# Sideroflexin-5 (SFXN5) in Homo sapiens [Q8TD22]

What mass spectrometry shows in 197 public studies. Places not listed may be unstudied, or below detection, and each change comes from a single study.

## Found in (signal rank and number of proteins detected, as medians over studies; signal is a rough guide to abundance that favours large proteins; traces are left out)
differentiated neural progenitor cells [no. 630 of 5900 (1 study)]
Purkinje cells [no. 610 of 3400 (1 study)]
hippocampal graft (Homo sapiens with Mus musculus) [no. 970 of 7600 (1 study)]
temporal cortex [no. 790 of 4800 (2 studies, 730 to 840)]
premotor cortex [no. 870 of 3700 (1 study)]
primary hepatocytes [no. 1100 of 4900 (3 studies, 900 to 1200)]
CA1 region of hippocampus [no. 1100 of 5300 (1 study)]
brain parenchyma [no. 380 of 570 (1 study)]
hepatocytes [no. 1000 of 3500 (7 studies, 800 to 1700)]
perirhinal cortex [no. 1200 of 4900 (1 study)]
cerebral cortex [no. 1300 of 5500 (5 studies, 680 to 1600)]
substantia nigra [no. 1300 of 4800 (3 studies, 1100 to 1600)]
brain [no. 1300 of 4700 (5 studies, 480 to 1900)]
white matter [no. 1400 of 5200 (2 studies, 1000 to 1700)]
frontal cortex [no. 1200 of 3700 (5 studies, 650 to 3500)]
iPSC-derived astrocytes (Homo sapiens with JC polyomavirus) [no. 1800 of 7600 (1 study)]
entorhinal cortex [no. 1400 of 4800 (1 study)]
high-grade glioma [no. 1400 of 4600 (1 study)]
induced hepatocytes [no. 1700 of 5900 (1 study)]
hepatocyte spheroids [no. 1300 of 3200 (3 studies, 1200 to 2100)]
LGG275 astrocytoma cells [no. 1700 of 5300 (1 study)]
prefrontal cortex [no. 2100 of 8500 (1 study)]
brainstem [no. 1500 of 4000 (1 study)]
jejunal enterocytes [no. 1900 of 6200 (1 study)]
olfactory bulb [no. 1400 of 3000 (2 studies, 1300 to 1500)]
kidney tubulointerstitium [no. 2100 of 6800 (1 study)]
parietal cortex [no. 1600 of 3700 (1 study)]
kidney cortex [no. 2000 of 6200 (1 study)]
motor cortex [no. 1400 of 3000 (1 study)]
hippocampus [no. 1700 of 4200 (3 studies, 1600 to 1800)]
liver [no. 1900 of 4800 (17 studies, middle half 1300 to 2100)]
liver spheroids [no. 2100 of 5900 (1 study)]
telencephalic organoids [no. 2100 of 5900 (1 study)]
adrenal gland [no. 2300 of 6900 (2 studies, 1200 to 3500)]
cerebellum [no. 1700 of 3500 (4 studies, 1200 to 2300)]
kidney tubules [no. 2000 of 5000 (1 study)]
kidney [no. 2000 of 4500 (3 studies, 1900 to 2200)]
patient-derived tumoroids [no. 2600 of 6600 (1 study)]
2-cell embryo [no. 2600 of 6100 (1 study)]
dentate gyrus [no. 2400 of 4900 (1 study)]
glioblastoma cells [no. 2900 of 6800 (2 studies, 1100 to 4600)]
iPSC-derived astrocytes [no. 2800 of 6100 (2 studies, 2200 to 3300)]
occipital cortex [no. 2200 of 3800 (1 study)]
hepatocyte-like cells [no. 2100 of 3300 (1 study)]
glioblastoma tumor [no. 2000 of 3100 (1 study)]
cortical organoids [no. 2600 of 4900 (2 studies, 2600 to 2700)]
sensorimotor cortex [no. 2100 of 3200 (1 study)]
temporal lobe [no. 2400 of 3800 (1 study)]
craniopharyngioma [no. 2400 of 3600 (1 study)]
bronchoalveolar lavage fluid [no. 2700 of 4600 (1 study)]
monocyte-derived macrophages [no. 3200 of 5700 (1 study)]
neural progenitor cells [no. 3200 of 5700 (1 study)]
double-positive cells [no. 3200 of 5800 (1 study)]
mammary xenograft tumor (Homo sapiens with Mus musculus) [no. 3800 of 8100 (1 study)]
occipital artery [no. 2800 of 4200 (1 study)]
proximal tubular epithelial cells [no. 3400 of 6400 (1 study)]
LNCaP cells [no. 3800 of 7700 (2 studies, 2700 to 4900)]
22Rv1 cells [no. 3700 of 7000 (2 studies, 2500 to 4800)]
bile duct [no. 3000 of 4600 (1 study)]
Jurkat cells [no. 3900 of 7500 (1 study)]
jejunal mucosa [no. 3600 of 6400 (1 study)]
retinal pigment epithelium [no. 3800 of 7100 (1 study)]
Caco-2 cells [no. 3700 of 6300 (2 studies, 2500 to 4800)]
Huh7 cells (Homo sapiens with MERS coronavirus) [no. 3800 of 6900 (1 study)]
iPSC-derived neuronal cells [no. 4100 of 7600 (1 study)]
OVCAR-3 cells [no. 4000 of 7300 (1 study)]
neurons [no. 3500 of 5800 (1 study)]
induced neurons [no. 4400 of 8700 (2 studies, 4200 to 4500)]
cultured adipocytes [no. 3600 of 6000 (1 study)]
bone marrow plasma cells [no. 3600 of 5900 (1 study)]
astrocytes (Homo sapiens with Human immunodeficiency virus 1 with Severe acute respiratory syndrome coronavirus 2) [no. 3500 of 5600 (1 study)]
K562 cells [no. 4200 of 7400 (2 studies, 3300 to 5000)]
peripheral blood mononuclear cells [no. 3800 of 6300 (2 studies, 3800 to 3900)]
jejunal enteroids [no. 4000 of 6700 (1 study)]
astrocytes (Homo sapiens with Severe acute respiratory syndrome coronavirus 2) [no. 3700 of 5600 (1 study)]
astrocytes [no. 3800 of 5600 (1 study)]
iPSC-derived neural cells [no. 4600 of 8300 (1 study)]
HepG2 cells [no. 4600 of 8000 (10 studies, middle half 3900 to 4700)]
skin tumor [no. 4300 of 6500 (1 study)]
glioma stem cells [no. 5000 of 8500 (2 studies, 4600 to 5300)]
Huh7 cells [no. 4800 of 7800 (4 studies, 3800 to 5500)]
A549 cells [no. 4600 of 6900 (1 study)]
iPSC-derived cardiomyocytes [no. 5700 of 11000 (1 study)]
GP2d cells [no. 4500 of 6700 (1 study)]
induced pluripotent stem cells [no. 4900 of 7900 (7 studies, 2400 to 5700)]
Caco-2 cells (Homo sapiens with Severe acute respiratory syndrome coronavirus 2) [no. 4800 of 7400 (1 study)]
SW480 cells [no. 5100 of 8500 (1 study)]
cerebral organoids [no. 4900 of 7800 (1 study)]
MCF7 cells [no. 5200 of 8600 (3 studies, 5200 to 5700)]
CD4+ T cells [no. 5000 of 7700 (1 study)]
medulloblastoma [no. 5100 of 8200 (1 study)]
embryonic stem cells [no. 4800 of 7200 (3 studies, 4500 to 5400)]
medulloblastoma tumor [no. 5200 of 8300 (1 study)]
valve interstitial cells [no. 5000 of 7600 (1 study)]
U2OS cells [no. 5300 of 8300 (2 studies, 4600 to 6000)]
OV231 cells [no. 4900 of 7200 (1 study)]
Calu-3 cells [no. 5000 of 7400 (1 study)]
HAP1 cells [no. 5400 of 8300 (2 studies, 4900 to 5900)]
TT cells [no. 5300 of 8100 (1 study)]
colorectal tumor [no. 5900 of 10000 (1 study)]
MM.1S cells [no. 5400 of 8300 (1 study)]
Calu-3 cells (Homo sapiens with Severe acute respiratory syndrome coronavirus 2) [no. 5100 of 7400 (1 study)]
IMR-90 cells [no. 5200 of 7500 (1 study)]
lung [no. 5600 of 8800 (1 study)]
mobilized peripheral blood CD34+ cells [no. 5500 of 8300 (1 study)]
A549 cells (Homo sapiens with Influenza A virus) [no. 5700 of 8600 (1 study)]
SW1463 cells [no. 5700 of 8600 (1 study)]
KYSE-270 cells [no. 5600 of 8300 (1 study)]
Flp-In T-REx 293 cells [no. 5800 of 8300 (1 study)]
SH-SY5Y cells [no. 6000 of 9000 (2 studies, 5900 to 6100)]
iPSC-derived macrophages [no. 6200 of 9100 (1 study)]
iPSC-derived dopaminergic neurons [no. 6100 of 8800 (1 study)]
Merkel cell carcinoma xenograft tumor (Homo sapiens with Mus musculus) [no. 7100 of 11000 (1 study)]
LS180 cells [no. 7400 of 11000 (1 study)]
HEK293 cells [no. 7600 of 11000 (1 study)]

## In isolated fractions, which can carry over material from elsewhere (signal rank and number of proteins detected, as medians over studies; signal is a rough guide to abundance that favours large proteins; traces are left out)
substantia nigra, synaptosomes [no. 100 of 1100 (1 study)]
middle frontal gyrus, membranes [no. 210 of 1700 (1 study)]
brain, extracellular matrix [no. 330 of 1200 (1 study)]
liver, low-speed pellet [no. 850 of 3600 (1 study)]
angular gyrus, Sarkosyl-soluble fraction [no. 980 of 4000 (1 study)]
liver, microsomes [no. 980 of 3800 (1 study)]
spinal cord, synaptoneurosomes [no. 1400 of 5500 (1 study)]
cerebral cortex, synaptoneurosomes [no. 1500 of 5400 (1 study)]

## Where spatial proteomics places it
mitochondrion [NCI-H1568 cells, NCI-H1975 cells, NCI-H2009 cells, NCI-H727 cells, U2OS cells, liver, HEK293 cells, A549 cells]
mitochondrial membrane [HCC827 cells, MCF7 cells, NCI-H322 cells]

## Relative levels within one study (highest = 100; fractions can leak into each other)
pleura cancer cell lines 100, liver cancer cell lines 73, bone cancer cell lines 59, soft tissue cancer cell lines 51, down to esophagus cancer cell lines 23
MCF7 cells 100, HCC1187 cells 63, SK-BR-3 cells 49, HCC70 cells 48, down to BT-549 cells 32
HCC1419 cells 100, MCF7 cells 93, CAL-51 cells 61, MDA-MB-157 cells 59, down to T47D cells 24
MDA-MB-453 cells 100, SUM185PE cells 89, HCC2157 cells 82, HCC1937 cells 62, down to HCC1599 cells 38
hepatocytes 100, Kupffer cells 8, hepatic stellate cells 1
COG-LL-394h cells 100, MHH-CALL-4 cells 84, 380 cells 79, Kasumi-10 cells 70, down to KARPAS-45 cells 18

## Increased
22Rv1 prostate cancer cells vs benign RWPE-1 cells, both in MEM, in human 22Rv1 prostate cancer cells vs human RWPE-1 benign prostate epithelial cells: 2.1× (n=3)
cortical organoids (IDMA medium) vs undifferentiated iPSCs, in 10-week cortical organoids differentiated from human induced pluripotent stem cells vs human induced pluripotent stem cells (UCLiOO017-A-1 line): 1.7× (n=3)
covalent PIN1 inhibitor CL41 vs DMSO, in cultured human cells: 1.8× (n=2)
covalent PIN1 inhibitor CL71 vs DMSO, in cultured human cells: 1.9× (n=2)
covalent PIN1 inhibitor CL74 vs DMSO, in cultured human cells: 1.3× (n=2)
chronic heat stress 39 °C for 1 day vs 37 °C, wild type, in human HEK293T cells: 2.1× (n=3)
chronic heat stress 39 °C for 4 days vs 37 °C, wild type, in human HEK293T cells: 2.8× (n=3)
chronic heat stress 39 °C for 4 days vs 37 °C, Hsp90α knockout, in human HEK293T cells: 2.1× (n=3)
chronic heat stress 39 °C for 4 days vs 37 °C, Hsp90β knockout, in human HEK293T cells: 2.2× (n=3)
RSL3 vs vehicle (DMSO), in human HT-1080 fibrosarcoma cells: 1.5× (n=3)
induced hepatocytes vs iPSCs, both control, in induced hepatocytes differentiated from human iPSCs in culture vs human induced pluripotent stem cells: 1.8× (n=5)
Ngn2-induced neurons (18 days) vs hiPSCs, in human hiPSC-derived Ngn2-induced neurons vs human hiPSCs: 2.8× (n=2)
day 8 vs day 0 of neuronal differentiation, in H9 human embryonic stem cells differentiating into induced neurons by NGN2 induction: 1.3× (n=2)
day 10 vs day 0 of neuronal differentiation, in H9 human embryonic stem cells differentiating into induced neurons by NGN2 induction: 1.4× (n=2)
day 12 vs day 0 of neuronal differentiation, in H9 human embryonic stem cells differentiating into induced neurons by NGN2 induction: 1.4× (n=2)
iPSC 201B7 vs parental dermal fibroblasts, in human induced pluripotent stem cells 201B7 vs human dermal fibroblasts HDF1388 in culture: 3.2× (n=3)
passage 0 vs day 17 of differentiation, in human induced pluripotent stem cells differentiated into keratinocytes in culture: 1.5× (n=5)
day 13 of differentiation vs day 0 iPSCs, in human Ff-I01 iPSCs differentiated into hepatocyte-like cells in 2D culture: 1.7× (n=3)
day 17 of differentiation vs day 0 iPSCs, in human Ff-I01 iPSCs differentiated into hepatocyte-like cells in 2D culture: 5.9× (n=2)
day 21 of differentiation vs day 0 iPSCs, in human Ff-I01 iPSCs differentiated into hepatocyte-like cells in 2D culture: 4.3× (n=3)
basal-out suspension culture vs Matrigel culture, both in differentiation medium for 6 days, in human jejunal enteroids derived from adult stem cells: 2.9× (n=4)
apical-out suspension culture vs Matrigel culture, both in differentiation medium for 6 days, in human jejunal enteroids derived from adult stem cells: 2.9× (n=4)
hepatocellular carcinoma vs intrahepatic cholangiocarcinoma on normal liver, in fresh-frozen tumour tissue from patients with liver or bile duct cancers: 8.6× (n=6)
LNCaP prostate cancer cells vs benign RWPE-1 cells, both in MEM, in human LNCaP prostate cancer cells vs human RWPE-1 benign prostate epithelial cells: 2× (n=3)
10 nM R1881 vs ethanol vehicle, in human LNCaP cells grown in charcoal-stripped serum medium: 1.6× (n=3)
tamoxifen-resistant (TAMR) vs parental, both serum-starved and unstimulated, in human MCF7 breast cancer cells: 1.7× (n=3)
DOT1L inhibitor plus EZH2 inhibitor vs DMSO, in human OCI-Ly8 diffuse large B cell lymphoma cells: 1.5× (n=4)
500 nM brequinar (7 days) vs DMSO, in human PaTu-8902 pancreatic cancer cells: 1.7× (n=3)
5 uM brequinar (7 days) vs DMSO, in human PaTu-8902 pancreatic cancer cells: 1.5× (n=3)
day 8 vs day 0 of neuronal induction, 2D culture, in human ReNcell neural stem cells differentiated into neurons: 2× (n=2)
day 18 vs day 0 of neuronal induction, 2D culture, in human ReNcell neural stem cells differentiated into neurons: 3.8× (n=2)
day 3 vs day 0 of neuronal induction, 3D culture, in human ReNcell neural stem cells differentiated into neurons: 1.7× (n=2)
day 8 vs day 0 of neuronal induction, 3D culture, in human ReNcell neural stem cells differentiated into neurons: 2.3× (n=2)
day 18 vs day 0 of neuronal induction, 3D culture, in human ReNcell neural stem cells differentiated into neurons: 3.2× (n=2)
differentiation for 10 days vs undifferentiated, wild type, in human SH-SY5Y neuroblastoma cells: 2.4× (n=3)
DOT1L inhibitor plus EZH2 inhibitor vs DMSO, in human SU-DHL-6 diffuse large B cell lymphoma cells: 1.8× (n=4)
temozolomide for 6 days vs untreated, in human U251 glioblastoma cells under continuous temozolomide treatment: 1.7× (n=5)

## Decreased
interferon gamma (600 ng/ml, 48 h) vs DMSO vehicle control, in colorectal cancer patient-derived organoid cells expanded in culture: 2.9× (n=3)
embryoid body differentiation vs undifferentiated stem cells, in embryoid bodies differentiated from human H9 embryonic stem cells vs human H9 embryonic stem cells: 1.4× (n=3)
5 µM FRB44 vs untreated, in patient-derived GNS166 glioma stem cells cultured as adherent neural stem cell cultures: 1.7× (n=4)
5 µM FRB56 vs untreated, in patient-derived GNS166 glioma stem cells cultured as adherent neural stem cell cultures: 1.9× (n=4)
YRDC knockdown vs control knockdown, both in high threonine medium, in human GSC456 glioblastoma stem cells: 1.4× (n=4)
HNF4A DNA-binding domain deletion vs wild type, at day 16, in immature hepatocytes (day 16 of differentiation) derived from human embryonic stem cells: quantified only in Day 16 WT (n=4)
25 µM mitragynine (24 h) vs DMSO vehicle, in human HT-29 colorectal adenocarcinoma cells: 2.8× (n=5)
50 µM mitragynine (24 h) vs DMSO vehicle, in human HT-29 colorectal adenocarcinoma cells: 2.1× (n=5)
day 17 of differentiation vs day 0, in human induced pluripotent stem cells differentiated into keratinocytes in culture: 1.7× (n=5)
day 4 of differentiation vs day 0 iPSCs, in human Ff-I01 iPSCs differentiated into hepatocyte-like cells in 2D culture: 2× (n=2)
day 7 of differentiation vs day 0 iPSCs, in human Ff-I01 iPSCs differentiated into hepatocyte-like cells in 2D culture: 1.9× (n=3)
day 9 of differentiation vs day 0 iPSCs, in human Ff-I01 iPSCs differentiated into hepatocyte-like cells in 2D culture: 1.5× (n=3)
erdafitinib-resistant vs parental, in human JMSU1 bladder cancer cells: quantified only in parental (n=3)
hepatocellular carcinoma tumor vs adjacent non-tumor tissue, in liver tissue from patients with hepatocellular carcinoma: 3.3× (n=124)
hepatocellular carcinoma tumor vs matched adjacent non-tumor tissue, in liver tissue of hepatocellular carcinoma patients: 2.3× (n=8)
JNJ-64619178 plus indisulam (96 h) vs DMSO, in human PSN1 pancreatic cancer cells: 1.6× (n=8)
4 days vs 0 min of differentiation, in human pluripotent stem cells differentiating into cerebral organoids: 1.8× (n=4)
8 days vs 0 min of differentiation, in human pluripotent stem cells differentiating into cerebral organoids: 1.5× (n=4)

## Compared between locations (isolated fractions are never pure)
density fraction 4 (endo-lysosomal-enriched EVs) vs fraction 1 (plasma membrane-enriched EVs), in extracellular vesicles isolated by density gradient from postmortem brain tissue of individuals with Alzheimer's disease: 2.9× higher (n=8)
density fraction 7 (mitochondria-enriched EVs) vs fraction 4 (endo-lysosomal-enriched EVs), in extracellular vesicles isolated by density gradient from postmortem brain tissue of individuals with Alzheimer's disease: 5× higher (n=8)
density fraction 8 vs fraction 1, in extracellular vesicles isolated by density gradient from postmortem brain tissue of individuals with Alzheimer's disease: 25× higher (n=5)
membrane/organelle fraction vs cytosol, resting cells, in Homo sapiens CD4+ T cells: 2.9× higher (n=3)
isolated cerebral vessels vs bulk cortical tissue, in cortical brain tissue of healthy adult humans: 2.9× lower (n=4)
hepatic stellate cells vs hepatocytes, in Homo sapiens: 260× lower (n=3)
HepG2 cells vs PH5CH hepatocytes, in Homo sapiens: 6.5× higher (n=3)
CD44-negative GLAST-negative oligodendrocyte-like cells vs CD44-positive GLAST-positive astrocyte-like cells, in sorted cells of the IDH1-mutant astrocytoma-derived line LGG275 after growth factor withdrawal: 2.6× lower (n=3)
liver sinusoidal endothelial cells vs hepatocytes, in Homo sapiens: quantified only in Hepatocytes (n=3)
hSYN1::dTomato+ neurons vs SOX2::EGFP+ progenitors at day 60, in Homo sapiens: 1.7× lower (n=3)
hSYN1::dTomato+ neurons vs SOX2::EGFP+ progenitors at day 90, in Homo sapiens: 1.6× lower (n=3)
hSYN1::dTomato+ neurons vs SOX2::EGFP+ progenitors at day 120, in Homo sapiens: 1.7× lower (n=3)